Title: Erythromycin plus dicumarol versus untreated Phocaeicola vulgatus: protein changes

Phocaeicola vulgatus type strain cultures were treated for 30 minutes with 0.65 µM erythromycin together with 10 µM dicumarol and compared with untreated cultures. Erythromycin is a macrolide that inhibits bacterial translation. Dicumarol is a coumarin anticoagulant that protects Bacteroidaceae from macrolides when the two are given together.

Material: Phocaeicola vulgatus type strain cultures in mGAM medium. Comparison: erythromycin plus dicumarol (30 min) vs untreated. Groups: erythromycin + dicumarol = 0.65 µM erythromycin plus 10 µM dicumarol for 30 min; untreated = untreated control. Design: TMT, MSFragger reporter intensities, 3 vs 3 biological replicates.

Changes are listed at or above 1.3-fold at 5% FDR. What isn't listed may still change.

Of 1965 proteins compared, 13 were higher and 8 lower in “erythromycin + dicumarol” than in “untreated”.

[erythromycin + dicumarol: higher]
  BVU_1673, Multidrug efflux protein [A6L0Z0]; 2.1×, 3/3 agree, q=6e-06
  BVU_1675, Putative transport related, lipoprotein [A6L0Z2]; 1.9×, 3/3 agree, q=9e-06
  BVU_1674, Multidrug resistance protein, AcrB/AcrD family [A6L0Z1]; 1.9×, 3/3 agree, q=2e-05
  BVU_1296, DUF2975 domain-containing protein [A6KZX2]; 1.9×, 3/3 agree, q=0.001
  BVU_2165, DUF4469 domain-containing protein [A6L2B2]; 1.7×, 3/3 agree, q=0.0002
  BVU_2158, Putative outer membrane protein, probably involved in nutrient binding [A6L2A5]; 1.7×, 3/3 agree, q=0.002
  BVU_3995, Small heat shock protein [A6L7D4]; 1.4×, 3/3 agree, q=0.0002
  BVU_2167, Putative outer membrane protein, probably involved in nutrient binding [A6L2B4]; 1.4×, 3/3 agree, q=0.007
  BVU_1294, Transcriptional regulator [A6KZX0]; 1.4×, 3/3 agree, q=0.03
  BVU_0243, AcrB/AcrD family multidrug resistance protein [A6KX01]; 1.4×, 3/3 agree, q=0.04
  BVU_0242, Outer membrane protein oprM [A6KX00]; 1.4×, 3/3 agree, q=0.0008
  BVU_0240, Putative transcriptional regulator [A6KWZ8]; 1.3×, 3/3 agree, q=0.002
  BVU_0244, AcrA/AcrE family multidrug resistance protein [A6KX02]; 1.3×, 3/3 agree, q=0.0008

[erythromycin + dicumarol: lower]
  BVU_1055, SusD/RagB family nutrient-binding outer membrane lipoprotein [A6KZ82]; 1.9×, 3/3 agree, q=3e-05
  BVU_1054, Putative outer membrane protein, probably involved in nutrient binding [A6KZ81]; 1.9×, 3/3 agree, q=2e-05
  BVU_1206, DUF3836 domain-containing protein [A6KZN2]; 1.6×, 3/3 agree, q=5e-05
  BVU_0469, Putative peptidase [A6KXL5]; 1.4×, 3/3 agree, q=0.0008
  BVU_0505, Putative outer membrane protein, probably involved in nutrient binding [A6KXQ1]; 1.4×, 3/3 agree, q=0.0004
  BVU_1663, Glycoside hydrolase family 32, candidate levanase [A6L0Y0]; 1.4×, 3/3 agree, q=0.0004
  BVU_2204, Putative outer membrane protein, probably involved in nutrient binding [A6L2F1]; 1.3×, 3/3 agree, q=0.002
  BVU_2432, Putative outer membrane protein, probably involved in nutrient binding [A6L327]; 1.3×, 3/3 agree, q=0.0009

The RND efflux operon BVU_1673–1675 again leads the increases, together with a second AcrAB–OprM-like system (BVU_0242–0244) and nearby transcriptional regulators. The pattern closely resembles dicumarol alone, which fits with erythromycin at this dose having little effect on its own.